LOC100778473, Glutathione synthetase in Glycine max

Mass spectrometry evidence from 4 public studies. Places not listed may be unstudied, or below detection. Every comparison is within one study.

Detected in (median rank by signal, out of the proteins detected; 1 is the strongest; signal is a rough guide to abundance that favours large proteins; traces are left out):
* root  rank 660 of 5500 (1 study)
* alternative protein food  rank 2100 of 4300 (1 study)
* seed  rank 2100 of 3500 (1 study)
* leaf  rank 3300 of 7200 (1 study)